SARS2, Seryl-tRNA synthetase, Gallus gallus [A0A1D5NTX7]

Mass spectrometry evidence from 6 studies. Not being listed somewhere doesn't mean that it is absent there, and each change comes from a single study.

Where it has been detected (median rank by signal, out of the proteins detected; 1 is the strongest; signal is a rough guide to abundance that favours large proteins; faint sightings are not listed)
- midbrain	no. 2100 of 5800 (1 study)
- DT40 cells	no. 1900 of 4100 (1 study)
- chondrogenic micromass culture	no. 3000 of 5900 (1 study)
- liver	no. 2900 of 5300 (1 study)
- brain	no. 4200 of 6300 (1 study)

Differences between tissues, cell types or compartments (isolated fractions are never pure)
- migrasomes (trypsin) vs cell body [Gallus gallus embryo cells]: 1.5× higher (n=2)